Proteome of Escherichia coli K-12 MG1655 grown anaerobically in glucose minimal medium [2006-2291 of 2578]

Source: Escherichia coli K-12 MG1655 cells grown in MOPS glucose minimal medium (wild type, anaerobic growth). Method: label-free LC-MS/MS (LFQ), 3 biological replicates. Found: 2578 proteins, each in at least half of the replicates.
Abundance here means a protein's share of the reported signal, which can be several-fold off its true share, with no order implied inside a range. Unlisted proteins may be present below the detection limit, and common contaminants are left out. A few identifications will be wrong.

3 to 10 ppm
ade; adiA; amiD; ampC; apaH; aroM; astA; bcsG; bdcR; bioH; bsmA; c0118; c0292; c0318; c0336; c0411; c1194; c1204; c1462; c1760; c1761; c2393; c2411; c2453; c2461; c2482; c2520.
c2522; c2893; c3381; c3564; c3600; c3695; c4223; c4409; c4497; c4735; c4759; c5304; c5378; c5425; ccmE; ccp; citT; codB; creB; csdA; cspI; cutA; ddpA; dgcI; dgcM; dhaK; dmlA.
dmsD; dppB; dusC; ecpE; entD; entE; entF; envZ; eutL; fdhF; fdoG; fecI; feoA; fhlA; fiu; fkpB; flgE; fliG; flk; folK; ftnB; gadE; galP; garD; garL; glaH; glcE.
glpD; glrK; glsA2; gntK; hdfR; hisQ; holA; hrpB; hybE; hycB; hycI; hydN; ilvY; inaA; insE7/insE6/insE5/…; iutA; kdsC; kefG; kpsD; lapB; lpxL; mazF; mcbR; mcrB; mdlA; mdtB; mepH.
mepS; mglA; mlaC; mlaD; mpaA; murP; nanA; nanE; napB; napC; nhaR; nlpC; nnr; nrdG; nrfC; nudB; nudL; osmB; pabA; pasT; pdeI; pgtC; phnO; phoH; priB; prmC; pspF.
ptrB; putP; rdsA; recF; recQ; rimL; rimP; rmf; rpoH; rsmJ; rsxB; sdaC; sodA; tag; tauD; tdcE; thiS; torS; torT; treC; treF; truC; tsaC; tsr; tsuA; tusC; tusD.
ubiC; ubiX; ugpC; uspC; viaA; waaB; waaC; waaJ; waaU; waaY; waaZ; xni; yacL; yaeQ; yafD; yafN; yaiI; yajI; ybaQ; ybbJ; ybbP; ybcH; ybcL; ybhF; ybhP; ybiU; ybjN.
ycbZ; ycgN; ychK; yciF; yciY; ycjW; ydbH; ydeJ; ydgD; ydhA; ydjH; yeaH; yecH; yedV; yegS; yeiI; yejA; yfcM; yfeA; yfeD; yffR; yfiC; ygaC; ygaP; ygdR; yhbP; yhfG.
yhhK; yiaD; yiaG; yieH; yigI; yigW; yiiS; yjcE; yjcO; yjdI; ykgE; ymgG; yniB; yqjK; ytjB.

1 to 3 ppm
acrR; ampE; araA; atoC; betB; btuF; c1165; c2059; c2472; c4514; c5421; cdh; cho; dpiA.
epmC; eutB; F7-2; fdoH; focH; hipA; hipB; holB; htrL; iadA; idi; kdpE; livM; narQ.
nikC; opgE; paaY; prpE; recN; rfaG; rpiB; selU; tatD; tusE; uidA; ulaB; waaS; waaV.
ybaA; ybiX; ybjL; ycgJ; yddM; ydhV; yehD; yehX; yihG; yjjJ; ynhC; yobH; ysgA.